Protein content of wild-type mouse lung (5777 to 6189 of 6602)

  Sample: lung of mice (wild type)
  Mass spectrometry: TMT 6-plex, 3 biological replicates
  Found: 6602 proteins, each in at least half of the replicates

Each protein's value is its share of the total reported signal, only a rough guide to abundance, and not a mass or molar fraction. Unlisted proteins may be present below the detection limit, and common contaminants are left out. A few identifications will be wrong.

  Xrcc5: 3 ppm
  Golt1b: 3 ppm
  Acp1: 3 ppm
  Rapgef4: 3 ppm
  Pex26: 3 ppm
  Tjp3: 3 ppm
  Cacna2d1: 2.9 ppm
  Fam120c: 2.9 ppm
  Ttc28: 2.9 ppm
  Tpx2: 2.9 ppm
  Polr3f: 2.9 ppm
  Card11: 2.9 ppm
  Sh3gl2: 2.9 ppm
  Focad: 2.9 ppm
  Bloc1s5: 2.9 ppm
  Tmem59: 2.9 ppm
  Serinc5: 2.9 ppm
  Pdk2: 2.9 ppm
  Dph7: 2.9 ppm
  Pithd1: 2.9 ppm
  Rnf135: 2.9 ppm
  Smg5: 2.9 ppm
  Mrpl13: 2.9 ppm
  Utp14a: 2.9 ppm
  Ak7: 2.9 ppm
  Map3k20: 2.9 ppm
  Pbld2: 2.9 ppm
  Sos2: 2.9 ppm
  Mypn: 2.9 ppm
  Ero1b: 2.8 ppm
  Nbn: 2.8 ppm
  Plekhg5: 2.8 ppm
  Hecw2: 2.8 ppm
  Miga2: 2.8 ppm
  Extl3: 2.8 ppm
  Coq8a: 2.8 ppm
  Atpaf2: 2.8 ppm
  Sugp2: 2.8 ppm
  Pan2: 2.8 ppm
  Dcaf8: 2.8 ppm
  Slc26a2: 2.8 ppm
  Med13: 2.8 ppm
  Pde8a: 2.8 ppm
  Flt4: 2.8 ppm
  Fbxw2: 2.8 ppm
  Iba57: 2.8 ppm
  Snx24: 2.8 ppm
  Slco3a1: 2.8 ppm
  Ssrp1: 2.8 ppm
  Oxnad1: 2.8 ppm
  Mtres1: 2.8 ppm
  Fv1: 2.8 ppm
  Rrp1: 2.7 ppm
  Chst2: 2.7 ppm
  Ppfia2: 2.7 ppm
  Gtf2a1: 2.7 ppm
  Tfam: 2.7 ppm
  Kirrel1: 2.7 ppm
  Dach1: 2.7 ppm
  Gabpb2: 2.7 ppm
  Cdc34: 2.7 ppm
  Mtnd5: 2.7 ppm
  Dck: 2.7 ppm
  Gpatch11: 2.7 ppm
  Axl: 2.7 ppm
  Dhx58: 2.7 ppm
  Ddx24: 2.7 ppm
  Med23: 2.7 ppm
  Fbxw8: 2.7 ppm
  Rrp8: 2.7 ppm
  Dnajc16: 2.7 ppm
  Znf771: 2.6 ppm
  Tomm20: 2.6 ppm
  Secisbp2l: 2.6 ppm
  Mical3: 2.6 ppm
  Hkdc1: 2.6 ppm
  Tril: 2.6 ppm
  Scn4a: 2.6 ppm
  Ces2e: 2.6 ppm
  Plekhg2: 2.6 ppm
  Pacrg: 2.6 ppm
  Tcf4: 2.6 ppm
  Plscr4: 2.6 ppm
  Fam76a: 2.6 ppm
  Gbp5: 2.6 ppm
  Fbxw11: 2.6 ppm
  Rsph4a: 2.6 ppm
  Ranbp10: 2.6 ppm
  Terf2ip: 2.6 ppm
  Ppm1b: 2.6 ppm
  Rrs1: 2.6 ppm
  Ak4: 2.6 ppm
  Tbc1d8: 2.6 ppm
  Q66JV7 – Uncharacterized protein C8orf58 homolog: 2.6 ppm
  Trpm7: 2.6 ppm
  Znhit2: 2.5 ppm
  Itgb2l: 2.5 ppm
  Cd302: 2.5 ppm
  Samd4b: 2.5 ppm
  Nfat5: 2.5 ppm
  Lix1l: 2.5 ppm
  Pnpla2: 2.5 ppm
  Rbm10: 2.5 ppm
  Herpud1: 2.5 ppm
  Cradd: 2.5 ppm
  Zrsr2: 2.5 ppm
  Pdxdc1: 2.5 ppm
  Ppp4r4: 2.5 ppm
  Tank: 2.5 ppm
  Arl13b: 2.5 ppm
  Ppdpf: 2.5 ppm
  Srgap1: 2.5 ppm
  Itgb7: 2.5 ppm
  Utp6: 2.5 ppm
  Psmg1: 2.5 ppm
  Arhgap32: 2.4 ppm
  Gpat3: 2.4 ppm
  Maf1: 2.4 ppm
  Nhsl2: 2.4 ppm
  Nsmaf: 2.4 ppm
  Rpf2: 2.4 ppm
  Ywhaq: 2.4 ppm
  Nedd9: 2.4 ppm
  Eurl: 2.4 ppm
  Mrpl49: 2.4 ppm
  Ccnt1: 2.4 ppm
  Arhgef3: 2.4 ppm
  Zdhhc14: 2.4 ppm
  Adcy8: 2.4 ppm
  Rft1: 2.4 ppm
  Erf: 2.4 ppm
  Ptp4a1: 2.4 ppm
  Atp6v0d2: 2.4 ppm
  Kdm5a: 2.4 ppm
  Adck1: 2.4 ppm
  Rsrc2: 2.3 ppm
  Tmem102: 2.3 ppm
  Supt7l: 2.3 ppm
  Aldoc: 2.3 ppm
  Tor1aip1: 2.3 ppm
  Slc39a4: 2.3 ppm
  Lrrc75a: 2.3 ppm
  Ccnd2: 2.3 ppm
  Cep290: 2.3 ppm
  Rassf1: 2.3 ppm
  Tcp11l1: 2.3 ppm
  Rnaseh1: 2.3 ppm
  C5ar1: 2.3 ppm
  Fez2: 2.3 ppm
  Adcy2: 2.3 ppm
  Inpp5f: 2.3 ppm
  Crb3: 2.3 ppm
  Wasf1: 2.3 ppm
  Inf2: 2.3 ppm
  Ppp6r2: 2.3 ppm
  Abcb6: 2.3 ppm
  Prkab2: 2.2 ppm
  Mrpl18: 2.2 ppm
  Zer1: 2.2 ppm
  Clec16a: 2.2 ppm
  Dnajc21: 2.2 ppm
  Nckap5l: 2.2 ppm
  Cdk7: 2.2 ppm
  Ferry3: 2.2 ppm
  Ubtf: 2.2 ppm
  Kti12: 2.2 ppm
  Elp5: 2.2 ppm
  Bmx: 2.2 ppm
  Tm9sf1: 2.2 ppm
  Slc32a1: 2.2 ppm
  Ttc8: 2.2 ppm
  Mmtag2: 2.2 ppm
  Zfp36l2: 2.2 ppm
  Lgi3: 2.2 ppm
  Aif1: 2.2 ppm
  Emg1: 2.2 ppm
  Fam193a: 2.2 ppm
  Agt: 2.2 ppm
  Pex16: 2.2 ppm
  St14: 2.2 ppm
  Dusp12: 2.2 ppm
  Xpa: 2.2 ppm
  Mipep: 2.1 ppm
  Tor1b: 2.1 ppm
  Dnajc25: 2.1 ppm
  Irag1: 2.1 ppm
  Sin3b: 2.1 ppm
  Sh3bp5: 2.1 ppm
  Prkar1b: 2.1 ppm
  Sema4a: 2.1 ppm
  Sccpdh: 2.1 ppm
  Mob3a: 2.1 ppm
  Hltf: 2.1 ppm
  Irak3: 2.1 ppm
  Cd99l2: 2.1 ppm
  Sdhaf1: 2.1 ppm
  Mettl16: 2.1 ppm
  Carmil1: 2.1 ppm
  Brf1: 2.1 ppm
  Ap1g2: 2.1 ppm
  Ddx54: 2.1 ppm
  Pde1b: 2.1 ppm
  Accs: 2.1 ppm
  Smarcal1: 2.1 ppm
  Med11: 2.1 ppm
  Ube2j2: 2.1 ppm
  Dhps: 2.1 ppm
  Cfp: 2.1 ppm
  Nkx2-1: 2.1 ppm
  Slc7a7: 2.1 ppm
  Lrmda: 2.1 ppm
  Ikzf1: 2.1 ppm
  Tmco1: 2 ppm
  Zeb1: 2 ppm
  Fdx2: 2 ppm
  Vezt: 2 ppm
  Cyb5r4: 2 ppm
  Amigo2: 2 ppm
  Igfals: 2 ppm
  Kat7: 2 ppm
  Ppm1d: 2 ppm
  Pip5k1c: 2 ppm
  Prepl: 2 ppm
  Slc25a19: 2 ppm
  Alg11: 2 ppm
  Mpg: 2 ppm
  Ftsj3: 2 ppm
  Anln: 2 ppm
  Mrtfb: 2 ppm
  Nmd3: 2 ppm
  Frmd6: 2 ppm
  Eif2ak3: 2 ppm
  Me3: 2 ppm
  Plekhf1: 2 ppm
  Cct6b: 2 ppm
  Plekhh2: 1.9 ppm
  Prr12: 1.9 ppm
  Rab40c: 1.9 ppm
  Lzts2: 1.9 ppm
  Trmu: 1.9 ppm
  Tmem50a: 1.9 ppm
  Ube2e2: 1.9 ppm
  Slfn9: 1.9 ppm
  Micu3: 1.9 ppm
  Atg13: 1.9 ppm
  Pxk: 1.9 ppm
  Abca9: 1.9 ppm
  Irs1: 1.9 ppm
  Clk3: 1.9 ppm
  Pomp: 1.9 ppm
  Crp: 1.9 ppm
  Palm3: 1.9 ppm
  Gypc: 1.9 ppm
  Wdr76: 1.9 ppm
  Pik3ap1: 1.9 ppm
  Atg101: 1.9 ppm
  Pkp3: 1.9 ppm
  Ank2: 1.9 ppm
  Kng1: 1.9 ppm
  Rfc4: 1.9 ppm
  Ephb3: 1.9 ppm
  Zfand3: 1.9 ppm
  Hist1h2bp: 1.9 ppm
  Cep120: 1.9 ppm
  Cbll1: 1.9 ppm
  F2r: 1.9 ppm
  Ccrl2: 1.9 ppm
  Tbc1d9: 1.9 ppm
  Tmem231: 1.9 ppm
  Lamp2: 1.9 ppm
  Arhgef37: 1.9 ppm
  Itpkc: 1.9 ppm
  Apobec2: 1.9 ppm
  Mcfd2: 1.8 ppm
  Fbxo7: 1.8 ppm
  Zgpat: 1.8 ppm
  Znf436: 1.8 ppm
  Fzd7: 1.8 ppm
  Wdr46: 1.8 ppm
  Txnrd2: 1.8 ppm
  Atxn2l: 1.8 ppm
  Polr2m: 1.8 ppm
  Abca8a: 1.8 ppm
  Nucks1: 1.8 ppm
  Miga1: 1.8 ppm
  Letmd1: 1.8 ppm
  Ccdc117: 1.8 ppm
  Cadps2: 1.8 ppm
  Gatc: 1.8 ppm
  Ace2: 1.8 ppm
  Mrps22: 1.8 ppm
  Npm3: 1.7 ppm
  Kri1: 1.7 ppm
  Glt8d2: 1.7 ppm
  Coq8b: 1.7 ppm
  Fxyd5: 1.7 ppm
  P01645 – Ig kappa chain V-V region HP 93G7: 1.7 ppm
  Ccn1: 1.7 ppm
  Pds5b: 1.7 ppm
  Gpm6a: 1.7 ppm
  Rab3c: 1.7 ppm
  Map3k7: 1.7 ppm
  Cbx8: 1.7 ppm
  Samsn1: 1.7 ppm
  Utp20: 1.7 ppm
  Cbx6: 1.7 ppm
  Srxn1: 1.7 ppm
  Ddx51: 1.7 ppm
  Wdr4: 1.7 ppm
  Tcf12: 1.7 ppm
  Gnl2: 1.7 ppm
  Spns2: 1.7 ppm
  Tbx5: 1.7 ppm
  Wdr20: 1.7 ppm
  Ttyh3: 1.7 ppm
  Cip2a: 1.6 ppm
  Pwp2: 1.6 ppm
  Cyp2d26: 1.6 ppm
  Adamts1: 1.6 ppm
  Snx10: 1.6 ppm
  Shprh: 1.6 ppm
  Clec11a: 1.6 ppm
  Casz1: 1.6 ppm
  Znf503: 1.6 ppm
  Mmrn1: 1.6 ppm
  Cimap1b: 1.6 ppm
  Ppfia3: 1.6 ppm
  Camlg: 1.6 ppm
  Cstf2t: 1.6 ppm
  Nsd1: 1.6 ppm
  Map2: 1.6 ppm
  Cfap57: 1.6 ppm
  Q9D7E4 – UPF0449 protein C19orf25 homolog: 1.6 ppm
  Csprs: 1.6 ppm
  Mrpl40: 1.6 ppm
  Tuft1: 1.6 ppm
  Dgke: 1.6 ppm
  Cyth2: 1.6 ppm
  Kmt2b: 1.6 ppm
  Ttf1: 1.6 ppm
  Cfap298: 1.6 ppm
  Ccdc13: 1.6 ppm
  Pnkd: 1.6 ppm
  Atm: 1.6 ppm
  Q9CWU4 – UPF0690 protein C1orf52 homolog: 1.6 ppm
  Apbb1: 1.6 ppm
  Rab11fip3: 1.5 ppm
  Gstm6: 1.5 ppm
  Zwint: 1.5 ppm
  Rps6kc1: 1.5 ppm
  Nr1h2: 1.5 ppm
  Fosl2: 1.5 ppm
  Cys1: 1.5 ppm
  Phospho2: 1.5 ppm
  Npr2: 1.5 ppm
  Hps6: 1.5 ppm
  Ccdc85a: 1.5 ppm
  Son: 1.5 ppm
  Zscan26: 1.5 ppm
  Sirt7: 1.5 ppm
  Ndufaf1: 1.5 ppm
  Fhit: 1.5 ppm
  Xpo6: 1.5 ppm
  Tdrp: 1.5 ppm
  Trim26: 1.5 ppm
  Zcchc17: 1.5 ppm
  Top2a: 1.5 ppm
  Azi2: 1.5 ppm
  Klhl9: 1.5 ppm
  Dph2: 1.5 ppm
  Mbl2: 1.5 ppm
  Taf8: 1.5 ppm
  Dgkq: 1.5 ppm
  Rab2b: 1.5 ppm
  Znf143: 1.4 ppm
  Vps37a: 1.4 ppm
  Cluap1: 1.4 ppm
  Hspb2: 1.4 ppm
  Tab2: 1.4 ppm
  Lpin3: 1.4 ppm
  Pitpnm3: 1.4 ppm
  Mphosph10: 1.4 ppm
  Hebp2: 1.4 ppm
  Traf3ip1: 1.4 ppm
  Abl2: 1.4 ppm
  Tbl3: 1.4 ppm
  Wnt3a: 1.4 ppm
  Lamtor3: 1.4 ppm
  Tmco3: 1.4 ppm
  Obscn: 1.4 ppm
  Rbmx2: 1.4 ppm
  Fbxo28: 1.4 ppm
  Poll: 1.4 ppm
  Erbb3: 1.4 ppm
  Dmxl2: 1.4 ppm
  Mapkapk3: 1.4 ppm
  Plec: 1.4 ppm
  Gpc6: 1.4 ppm
  Telo2: 1.4 ppm
  Dagla: 1.4 ppm
  Rhod: 1.4 ppm
  Mblac1: 1.4 ppm
  Slc35f6: 1.4 ppm
  Rhbdd1: 1.4 ppm
  Fgfr1op2: 1.4 ppm
  Ercc2: 1.4 ppm
  Clgn: 1.4 ppm
  Map3k4: 1.4 ppm
  Fli1: 1.3 ppm
  Q80WR5 – UPF0688 protein C1orf174 homolog: 1.3 ppm
  Rad54l2: 1.3 ppm
  Zbtb45: 1.3 ppm
  Kdm1b: 1.3 ppm